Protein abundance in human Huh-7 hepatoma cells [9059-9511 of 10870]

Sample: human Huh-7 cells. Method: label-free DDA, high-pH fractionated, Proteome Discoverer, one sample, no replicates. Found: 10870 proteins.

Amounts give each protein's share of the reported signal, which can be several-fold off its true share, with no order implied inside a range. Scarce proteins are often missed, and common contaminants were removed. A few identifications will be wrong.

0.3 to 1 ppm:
* ABCC3 (ATP-binding cassette sub-family C member 3)
* ABCG2 (Broad substrate specificity ATP-binding cassette transporter ABCG2)
* ACP3 (Prostatic acid phosphatase)
* ACP5 (Tartrate-resistant acid phosphatase type 5)
* ADAT2 (tRNA-specific adenosine deaminase 2)
* ADCK5 (Uncharacterized aarF domain-containing protein kinase 5)
* ADGRG1 (Adhesion G-protein coupled receptor G1)
* AFAP1L2 (Actin filament-associated protein 1-like 2)
* AKAP5 (A-kinase anchor protein 5)
* AKIRIN1 (Akirin-1)
* ALDH3A1 (Aldehyde dehydrogenase, dimeric NADP-preferring)
* ALPK1 (Alpha-protein kinase 1)
* ANKS4B (Ankyrin repeat and SAM domain-containing protein 4B)
* APOBEC3G (DNA dC->dU-editing enzyme APOBEC-3G)
* AR (Androgen receptor)
* ARAP3 (Arf-GAP with Rho-GAP domain, ANK repeat and PH domain-containing protein 3)
* ARID5A (AT-rich interactive domain-containing protein 5A)
* ARL4C (ADP-ribosylation factor-like protein 4C)
* ARMC7 (Armadillo repeat-containing protein 7)
* ARNT2 (Aryl hydrocarbon receptor nuclear translocator 2)
* ATP2C2 (Calcium-transporting ATPase type 2C member 2)
* ATXN7L2 (Ataxin-7-like protein 2)
* AUNIP (Aurora kinase A- and ninein-interacting protein)
* B3GALNT1 (UDP-GalNAc:beta-1,3-N-acetylgalactosaminyltransferase 1)
* B3GNT3 (N-acetyllactosaminide beta-1,3-N-acetylglucosaminyltransferase 3)
* B4GALT6 (Beta-1,4-galactosyltransferase 6)
* BAIAP2L2 (BAR/IMD domain-containing adapter protein 2-like 2)
* BBLN (Bublin coiled-coil protein)
* BBOX1 (Gamma-butyrobetaine dioxygenase)
* BCDIN3D (RNA 5'-monophosphate methyltransferase)
* BCHE (Cholinesterase)
* BCL2L14 (Apoptosis facilitator Bcl-2-like protein 14)
* BLOC1S6 (Biogenesis of lysosome-related organelles complex 1 subunit 6)
* BMF (Bcl-2-modifying factor)
* BMP1 (Bone morphogenetic protein 1)
* BNIP2 (BCL2/adenovirus E1B 19 kDa protein-interacting protein 2)
* BORCS7 (BLOC-1-related complex subunit 7)
* BRME1 (Break repair meiotic recombinase recruitment factor 1)
* BRSK2 (Serine/threonine-protein kinase BRSK2)
* C14orf93 (Uncharacterized protein C14orf93)
* C1orf159 (Uncharacterized protein C1orf159)
* C1orf210 (Type III endosome membrane protein TEMP)
* C1orf226 (Uncharacterized protein C1orf226)
* C2 (Complement C2)
* C3orf33 (Protein C3orf33)
* C9orf72 (Guanine nucleotide exchange factor C9orf72)
* C9orf85 (Uncharacterized protein C9orf85)
* CAPN9 (Calpain-9)
* CBX6 (Chromobox protein homolog 6)
* CCDC120 (Coiled-coil domain-containing protein 120)
* CCDC32 (Coiled-coil domain-containing protein 32)
* CCDC8 (Coiled-coil domain-containing protein 8)
* CCN3 (CCN family member 3)
* CCND2 (G1/S-specific cyclin-D2)
* CDC25A (M-phase inducer phosphatase 1)
* CDC26 (Anaphase-promoting complex subunit CDC26)
* CDCA4 (Cell division cycle-associated protein 4)
* CDHR2 (Cadherin-related family member 2)
* CDKL5 (Cyclin-dependent kinase-like 5)
* CDKN1A (Cyclin-dependent kinase inhibitor 1)
* CDS1 (Phosphatidate cytidylyltransferase 1)
* CENPL (Centromere protein L)
* CENPX (Centromere protein X)
* CES3 (Carboxylesterase 3)
* CKLF (Chemokine-like factor)
* CLIC2 (Chloride intracellular channel protein 2)
* CLIC6 (Chloride intracellular channel protein 6)
* CLIP4 (CAP-Gly domain-containing linker protein 4)
* CMTM6 (CKLF-like MARVEL transmembrane domain-containing protein 6)
* COA5 (Cytochrome c oxidase assembly factor 5)
* COA8 (Cytochrome c oxidase assembly factor 8)
* COL10A1 (Collagen alpha-1(X) chain)
* COL9A2 (Collagen alpha-2(IX) chain)
* COLGALT2 (Procollagen galactosyltransferase 2)
* COX16 (Cytochrome c oxidase assembly protein COX16 homolog, mitochondrial)
* CPLX1 (Complexin-1)
* CRACDL (CRACD-like protein)
* CREM (cAMP-responsive element modulator)
* CRISPLD2 (Cysteine-rich secretory protein LCCL domain-containing 2)
* CRPPA (D-ribitol-5-phosphate cytidylyltransferase)
* CT45A10 (Cancer/testis antigen family 45 member A10)
* CTDNEP1 (CTD nuclear envelope phosphatase 1)
* CTHRC1 (Collagen triple helix repeat-containing protein 1)
* CUEDC1 (CUE domain-containing protein 1)
* CXCL6 (C-X-C motif chemokine 6)
* CYP26B1 (Cytochrome P450 26B1)
* CYP3A7 (Cytochrome P450 3A7)
* CYTH4 (Cytohesin-4)
* DAAM2 (Disheveled-associated activator of morphogenesis 2)
* DCAF4 (DDB1- and CUL4-associated factor 4)
* DDX11 (ATP-dependent DNA helicase DDX11)
* DEAF1 (Deformed epidermal autoregulatory factor 1 homolog)
* DGCR6L (Protein DGCR6L)
* DIRAS1 (GTP-binding protein Di-Ras1)
* DMBT1 (Scavenger receptor cysteine-rich domain-containing protein DMBT1)
* DNAL4 (Dynein axonemal light chain 4)
* DNASE1L1 (Deoxyribonuclease-1-like 1)
* DNM3 (Dynamin-3)
* DQX1 (ATP-dependent RNA helicase homolog DQX1)
* DTX4 (E3 ubiquitin-protein ligase DTX4)
* DYNLT2B (Dynein light chain Tctex-type protein 2B)
* E2F5 (Transcription factor E2F5)
* EDARADD (Ectodysplasin-A receptor-associated adapter protein)
* EFCAB7 (EF-hand calcium-binding domain-containing protein 7)
* EFNB2 (Ephrin-B2)
* EGFL7 (Epidermal growth factor-like protein 7)
* ELMO1 (Engulfment and cell motility protein 1)
* EMILIN1 (EMILIN-1)
* EML5 (Echinoderm microtubule-associated protein-like 5)
* ENKD1 (Enkurin domain-containing protein 1)
* ENPP2 (Autotaxin)
* ENTPD2 (Ectonucleoside triphosphate diphosphohydrolase 2)
* ERMAP (Erythroid membrane-associated protein)
* ERN2 (Serine/threonine-protein kinase/endoribonuclease IRE2)
* EVA1B (Protein eva-1 homolog B)
* F12 (Coagulation factor XII)
* FAAH (Fatty-acid amide hydrolase 1)
* FAM117A (Protein FAM117A)
* FAM3D (Protein FAM3D)
* FAM50B (Protein FAM50B)
* FAM78A (Protein FAM78A)
* FAN1 (Fanconi-associated nuclease 1)
* FANCL (E3 ubiquitin-protein ligase FANCL)
* FANCM (Fanconi anemia group M protein)
* FBXL17 (F-box/LRR-repeat protein 17)
* FBXO44 (F-box only protein 44)
* FEM1C (Protein fem-1 homolog C)
* FGD1 (FYVE, RhoGEF and PH domain-containing protein 1)
* FGF2 (Fibroblast growth factor 2)
* FGGY (FGGY carbohydrate kinase domain-containing protein)
* FHIP1A (FHF complex subunit HOOK-interacting protein 1A)
* FLYWCH1 (FLYWCH-type zinc finger-containing protein 1)
* FMN1 (Formin-1)
* FRMD3 (FERM domain-containing protein 3)
* FUT10 (GDP-fucose protein O-fucosyltransferase 3)
* FZR1 (Fizzy-related protein homolog)
* GAREM1 (GRB2-associated and regulator of MAPK protein 1)
* GAS7 (Growth arrest-specific protein 7)
* GCNT2 (N-acetyllactosaminide beta-1,6-N-acetylglucosaminyl-transferase)
* GDPD5 (Glycerophosphodiester phosphodiesterase domain-containing protein 5)
* GKAP1 (G kinase-anchoring protein 1)
* GPX3 (Glutathione peroxidase 3)
* GRTP1 (Growth hormone-regulated TBC protein 1)
* GSPT2 (Eukaryotic peptide chain release factor GTP-binding subunit ERF3B)
* GSTA4 (Glutathione S-transferase A4)
* GSTO2 (Glutathione S-transferase omega-2)
* GUCY1A1 (Guanylate cyclase soluble subunit alpha-1)
* GUCY1B1 (Guanylate cyclase soluble subunit beta-1)
* GUCY2C (Guanylyl cyclase C)
* HBP1 (HMG box-containing protein 1)
* HENMT1 (Small RNA 2'-O-methyltransferase)
* HEXD (Hexosaminidase D)
* HIF1A (Hypoxia-inducible factor 1-alpha)
* HIGD1A (HIG1 domain family member 1A, mitochondrial)
* HIGD2A (HIG1 domain family member 2A, mitochondrial)
* HIVEP2 (Transcription factor HIVEP2)
* HLA-F (HLA class I histocompatibility antigen, alpha chain F)
* HOMEZ (Homeobox and leucine zipper protein Homez)
* HOXB9 (Homeobox protein Hox-B9)
* HSD3B7 (3 beta-hydroxysteroid dehydrogenase type 7)
* ICA1L (Islet cell autoantigen 1-like protein)
* IFI44 (Interferon-induced protein 44)
* IFNAR1 (Interferon alpha/beta receptor 1)
* IFT20 (Intraflagellar transport protein 20 homolog)
* IFT46 (Intraflagellar transport protein 46 homolog)
* IFTAP (Intraflagellar transport-associated protein)
* IKZF4 (Zinc finger protein Eos)
* IKZF5 (Zinc finger protein Pegasus)
* IL13RA2 (Interleukin-13 receptor subunit alpha-2)
* IL16 (Pro-interleukin-16)
* IL33 (Interleukin-33)
* IMUP (Immortalization up-regulated protein)
* INHBE (Inhibin beta E chain)
* IRF4 (Interferon regulatory factor 4)
* IRF5 (Interferon regulatory factor 5)
* JOSD2 (Josephin-2)
* JRKL (Jerky protein homolog-like)
* KANSL1L (KAT8 regulatory NSL complex subunit 1-like protein)
* KCNB1 (Potassium voltage-gated channel subfamily B member 1)
* KCTD13 (BTB/POZ domain-containing adapter for CUL3-mediated RhoA degradation protein 1)
* KIAA0232 (Uncharacterized protein KIAA0232)
* KITLG (Kit ligand)
* KLF12 (Krueppel-like factor 12)
* KLF5 (Krueppel-like factor 5)
* KLHDC10 (Kelch domain-containing protein 10)
* KLHL24 (Kelch-like protein 24)
* L3MBTL4 (Lethal(3)malignant brain tumor-like protein 4)
* LANCL3 (LanC-like protein 3)
* LCK (Tyrosine-protein kinase Lck)
* LCN2 (Neutrophil gelatinase-associated lipocalin)
* LCP2 (Lymphocyte cytosolic protein 2)
* LDHC (L-lactate dehydrogenase C chain)
* LGALS2 (Galectin-2)
* LINS1 (Protein Lines homolog 1)
* LIPE (Hormone-sensitive lipase)
* LMLN (Leishmanolysin-like peptidase)
* LNX1 (E3 ubiquitin-protein ligase LNX)
* LONRF2 (LON peptidase N-terminal domain and RING finger protein 2)
* LRFN1 (Leucine-rich repeat and fibronectin type III domain-containing protein 1)
* LRFN4 (Leucine-rich repeat and fibronectin type-III domain-containing protein 4)
* LRG1 (Leucine-rich alpha-2-glycoprotein)
* LRP4 (Low-density lipoprotein receptor-related protein 4)
* LRRC15 (Leucine-rich repeat-containing protein 15)
* LRRC3 (Leucine-rich repeat-containing protein 3)
* LRRC49 (Leucine-rich repeat-containing protein 49)
* LTBP1 (Latent-transforming growth factor beta-binding protein 1)
* LTBP4 (Latent-transforming growth factor beta-binding protein 4)
* LYSMD4 (LysM and putative peptidoglycan-binding domain-containing protein 4)
* MACC1 (Metastasis-associated in colon cancer protein 1)
* MACIR (Macrophage immunometabolism regulator)
* MANSC1 (MANSC domain-containing protein 1)
* MARK4 (MAP/microtubule affinity-regulating kinase 4)
* MARVELD1 (MARVEL domain-containing protein 1)
* MBD6 (Methyl-CpG-binding domain protein 6)
* MBNL2 (Muscleblind-like protein 2)
* MDM4 (Protein Mdm4)
* MFSD1 (Lysosomal dipeptide transporter MFSD1)
* MGAM2 (Probable maltase-glucoamylase 2)
* MICA (MHC class I polypeptide-related sequence A)
* MLLT6 (Protein AF-17)
* MMP17 (Matrix metalloproteinase-17)
* MNX1 (Motor neuron and pancreas homeobox protein 1)
* MPLKIP (M-phase-specific PLK1-interacting protein)
* MTSS1 (Protein MTSS 1)
* MUTYH (Adenine DNA glycosylase)
* MYC (Myc proto-oncogene protein)
* MYH13 (Myosin-13)
* MYO7A (Unconventional myosin-VIIa)
* MYPOP (Myb-related transcription factor, partner of profilin)
* N4BP2L2 (NEDD4-binding protein 2-like 2)
* NATD1 (Protein NATD1)
* NEBL (Nebulette)
* NEFL (Neurofilament light polypeptide)
* NIPA1 (Magnesium transporter NIPA1)
* NMRK1 (Nicotinamide riboside kinase 1)
* NPHP1 (Nephrocystin-1)
* NPNT (Nephronectin)
* NRK (Nik-related protein kinase)
* NUDT11 (Diphosphoinositol polyphosphate phosphohydrolase 3-beta)
* OASL (2'-5'-oligoadenylate synthase-like protein)
* OGFOD2 (2-oxoglutarate and iron-dependent oxygenase domain-containing protein 2)
* OIP5 (Protein Mis18-beta)
* ONECUT2 (One cut domain family member 2)
* OTC (Ornithine transcarbamylase, mitochondrial)
* PABIR1 (PPP2R1A-PPP2R2A-interacting phosphatase regulator 1)
* PAQR4 (Progestin and adipoQ receptor family member 4)
* PARD3B (Partitioning defective 3 homolog B)
* PARD6G (Partitioning defective 6 homolog gamma)
* PAX6 (Paired box protein Pax-6)
* PCDH7 (Protocadherin-7)
* PCDHB3 (Protocadherin beta-3)
* PCMTD1 (Protein-L-isoaspartate O-methyltransferase domain-containing protein 1)
* PDGFC (Platelet-derived growth factor C)
* PELI1 (E3 ubiquitin-protein ligase pellino homolog 1)
* PELI2 (E3 ubiquitin-protein ligase pellino homolog 2)
* PHLDA3 (Pleckstrin homology-like domain family A member 3)
* PIGQ (Phosphatidylinositol N-acetylglucosaminyltransferase subunit Q)
* PJA1 (E3 ubiquitin-protein ligase Praja-1)
* PKIB (cAMP-dependent protein kinase inhibitor beta)
* PLEK (Pleckstrin)
* PLPP1 (Phospholipid phosphatase 1)
* PNMA2 (Paraneoplastic antigen Ma2)
* POTEJ (POTE ankyrin domain family member J)
* PPP1R14A (Protein phosphatase 1 regulatory subunit 14A)
* PPP1R15A (Protein phosphatase 1 regulatory subunit 15A)
* PRAME (Melanoma antigen preferentially expressed in tumors)
* PRDM16 (Histone-lysine N-methyltransferase PRDM16)
* PRICKLE2 (Prickle-like protein 2)
* PRKACB (cAMP-dependent protein kinase catalytic subunit beta)
* PRKCQ (Protein kinase C theta type)
* PRMT6 (Protein arginine N-methyltransferase 6)
* PROSER3 (Proline and serine-rich protein 3)
* PRR3 (Proline-rich protein 3)
* PTGIS (Prostacyclin synthase)
* PTPN18 (Tyrosine-protein phosphatase non-receptor type 18)
* PWWP2B (PWWP domain-containing protein 2B)
* PXYLP1 (2-phosphoxylose phosphatase 1)
* QPCT (Glutaminyl-peptide cyclotransferase)
* R3HDM4 (R3H domain-containing protein 4)
* RAB15 (Ras-related protein Rab-15)
* RAB3C (Ras-related protein Rab-3C)
* RAB3D (Ras-related protein Rab-3D)
* RAD51D (DNA repair protein RAD51 homolog 4)
* RADIL (Ras-associating and dilute domain-containing protein)
* RASEF (Ras and EF-hand domain-containing protein)
* RASGRF2 (Ras-specific guanine nucleotide-releasing factor 2)
* RASSF5 (Ras association domain-containing protein 5)
* RBAK (RB-associated KRAB zinc finger protein)
* RBM18 (Probable RNA-binding protein 18)
* RBP7 (Retinoid-binding protein 7)
* RCBTB1 (RCC1 and BTB domain-containing protein 1)
* RCOR2 (REST corepressor 2)
* RERG (Ras-related and estrogen-regulated growth inhibitor)
* RFTN1 (Raftlin)
* RFX2 (DNA-binding protein RFX2)
* RFXANK (DNA-binding protein RFXANK)
* RITA1 (RBPJ-interacting and tubulin-associated protein 1)
* RNF121 (E3 ubiquitin ligase RNF121)
* RNF139 (E3 ubiquitin-protein ligase RNF139)
* RNF168 (E3 ubiquitin-protein ligase RNF168)
* ROMO1 (Reactive oxygen species modulator 1)
* ROR2 (Tyrosine-protein kinase transmembrane receptor ROR2)
* RTN2 (Reticulon-2)
* RWDD2A (RWD domain-containing protein 2A)
* S100PBP (S100P-binding protein)
* SALL1 (Sal-like protein 1)
* SAT1 (Diamine acetyltransferase 1)
* SEC11C (Signal peptidase complex catalytic subunit SEC11C)
* SEMA3F (Semaphorin-3F)
* SERPINB8 (Serpin B8)
* SERPINI1 (Neuroserpin)
* SESN3 (Sestrin-3)
* SFRP1 (Secreted frizzled-related protein 1)
* SH3RF2 (E3 ubiquitin-protein ligase SH3RF2)
* SHC4 (SHC-transforming protein 4)
* SHISA4 (Protein shisa-4)
* SIX4 (Homeobox protein SIX4)
* SLAIN1 (SLAIN motif-containing protein 1)
* SLC16A6 (Monocarboxylate transporter 7)
* SLC16A9 (Monocarboxylate transporter 9)
* SLC25A21 (Mitochondrial 2-oxodicarboxylate carrier)
* SLC25A23 (Mitochondrial adenyl nucleotide antiporter SLC25A23)
* SLC25A30 (Kidney mitochondrial carrier protein 1)
* SLC25A33 (Solute carrier family 25 member 33)
* SLC39A1 (Zinc transporter ZIP1)
* SLC6A14 (Sodium- and chloride-dependent neutral and basic amino acid transporter B(0+))
* SLC9B2 (Sodium/hydrogen exchanger 9B2)
* SLCO2A1 (Solute carrier organic anion transporter family member 2A1)
* SLF1 (SMC5-SMC6 complex localization factor protein 1)
* SLITRK6 (SLIT and NTRK-like protein 6)
* SMAD6 (Mothers against decapentaplegic homolog 6)
* SMAD9 (Mothers against decapentaplegic homolog 9)
* SMIM19 (Small integral membrane protein 19)
* SMO (Protein smoothened)
* SMOC2 (SPARC-related modular calcium-binding protein 2)
* SNCAIP (Synphilin-1)
* SOWAHB (Ankyrin repeat domain-containing protein SOWAHB)
* SPIN4 (Spindlin-4)
* SPOCK2 (Testican-2)
* SPPL3 (Signal peptide peptidase-like 3)
* SPRED1 (Sprouty-related, EVH1 domain-containing protein 1)
* SPRING1 (SREBP regulating gene protein)
* SPRY3 (Protein sprouty homolog 3)
* SS18L1 (Calcium-responsive transactivator)
* SS18L2 (SS18-like protein 2)
* STARD5 (StAR-related lipid transfer protein 5)
* STEAP2 (Metalloreductase STEAP2)
* STX11 (Syntaxin-11)
* SULT1B1 (Sulfotransferase 1B1)
* SUSD1 (Sushi domain-containing protein 1)
* SWSAP1 (ATPase SWSAP1)
* SYN2 (Synapsin-2)
* SYNE4 (Nesprin-4)
* SYNGR1 (Synaptogyrin-1)
* TAFAZZIN (Tafazzin)
* TANGO2 (Transport and Golgi organization protein 2 homolog)
* TBL1Y (F-box-like/WD repeat-containing protein TBL1Y)
* TFAP2C (Transcription factor AP-2 gamma)
* TFDP2 (Transcription factor Dp-2)
* TFF3 (Trefoil factor 3)
* TFPI2 (Tissue factor pathway inhibitor 2)
* THAP1 (THAP domain-containing protein 1)
* THY1 (Thy-1 membrane glycoprotein)
* TINAGL1 (Tubulointerstitial nephritis antigen-like)
* TLCD1 (TLC domain-containing protein 1)
* TLCD4 (TLC domain-containing protein 4)
* TLE2 (Transducin-like enhancer protein 2)
* TM2D1 (TM2 domain-containing protein 1)
* TMEM64 (Transmembrane protein 64)
* TMPRSS4 (Transmembrane protease serine 4)
* TNFRSF6B (Tumor necrosis factor receptor superfamily member 6B)
* TNNC1 (Troponin C, slow skeletal and cardiac muscles)
* TNS2 (Tensin-2)
* TOB1 (Protein Tob1)
* TOB2 (Protein Tob2)
* TOGARAM1 (TOG array regulator of axonemal microtubules protein 1)
* TOP1MT (DNA topoisomerase I, mitochondrial)
* TOR2A (Torsin-2A)
* TRAIP (E3 ubiquitin-protein ligase TRAIP)
* TRAPPC2B (Trafficking protein particle complex subunit 2B)
* TRERF1 (Transcriptional-regulating factor 1)
* TRIB3 (Tribbles homolog 3)
* TRIM35 (E3 ubiquitin-protein ligase TRIM35)
* TRIM6 (Tripartite motif-containing protein 6)
* TSNARE1 (t-SNARE domain-containing protein 1)
* TSPAN7 (Tetraspanin-7)
* TTC8 (Tetratricopeptide repeat protein 8)
* TTLL5 (Tubulin polyglutamylase TTLL5)
* TUBB1 (Tubulin beta-1 chain)
* TUSC3 (Dolichyl-diphosphooligosaccharide--protein glycosyltransferase subunit TUSC3)
* TYR (Tyrosinase)
* TYRP1 (5,6-dihydroxyindole-2-carboxylic acid oxidase)
* UBALD1 (UBA-like domain-containing protein 1)
* UBB (Polyubiquitin-B)
* UBTD1 (Ubiquitin domain-containing protein 1)
* UBXN11 (UBX domain-containing protein 11)
* UFSP1 (Ufm1-specific protease 1)
* UGT2B7 (UDP-glucuronosyltransferase 2B7)
* ULBP3 (UL16-binding protein 3)
* UPK3BL2 (Uroplakin-3b-like protein 2)
* VANGL2 (Vang-like protein 2)
* VCF1 (Protein VCF1)
* VTCN1 (V-set domain-containing T-cell activation inhibitor 1)
* VWDE (von Willebrand factor D and EGF domain-containing protein)
* WDR25 (WD repeat-containing protein 25)
* WDR54 (WD repeat-containing protein 54)
* WSB2 (WD repeat and SOCS box-containing protein 2)
* XKR8 (XK-related protein 8)
* YAE1 (Protein YAE1 homolog)
* YAF2 (YY1-associated factor 2)
* YY1AP1 (YY1-associated protein 1)
* ZBTB39 (Zinc finger and BTB domain-containing protein 39)
* ZBTB41 (Zinc finger and BTB domain-containing protein 41)
* ZCCHC24 (Zinc finger CCHC domain-containing protein 24)
* ZDBF2 (DBF4-type zinc finger-containing protein 2)
* ZDHHC16 (Palmitoyltransferase ZDHHC16)
* ZDHHC9 (Palmitoyltransferase ZDHHC9)
* ZGRF1 (5'-3' DNA helicase ZGRF1)
* ZNF100 (Zinc finger protein 100)
* ZNF107 (Zinc finger protein 107)
* ZNF134 (Zinc finger protein 134)
* ZNF14 (Zinc finger protein 14)
* ZNF155 (Zinc finger protein 155)
* ZNF205 (Transcriptional repressor RHIT)
* ZNF219 (Zinc finger protein 219)
* ZNF226 (Zinc finger protein 226)
* ZNF264 (Zinc finger protein 264)
* ZNF268 (Zinc finger protein 268)
* ZNF282 (Zinc finger protein 282)
* ZNF32 (Zinc finger protein 32)
* ZNF367 (Zinc finger protein 367)
* ZNF397 (Zinc finger protein 397)
* ZNF41 (Zinc finger protein 41)
* ZNF410 (Zinc finger protein 410)
* ZNF417 (Zinc finger protein 417)
* ZNF436 (Zinc finger protein 436)
* ZNF571 (Zinc finger protein 571)
* ZNF584 (Zinc finger protein 584)
* ZNF620 (Zinc finger protein 620)
* ZNF627 (Zinc finger protein 627)
* ZNF649 (Zinc finger protein 649)
* ZNF664 (Zinc finger protein 664)
* ZNF692 (Zinc finger protein 692)
* ZNF699 (Zinc finger protein 699)
* ZNF71 (Endothelial zinc finger protein induced by tumor necrosis factor alpha)
* ZNF710 (Zinc finger protein 710)
* ZNF737 (Zinc finger protein 737)
* ZNF764 (Zinc finger protein 764)
* ZNF805 (Zinc finger protein 805)
* ZNF808 (Zinc finger protein 808)
* ZNF91 (Zinc finger protein 91)
* ZRANB1 (Ubiquitin thioesterase ZRANB1)
* ZRSR2 (U2 small nuclear ribonucleoprotein auxiliary factor 35 kDa subunit-related protein 2)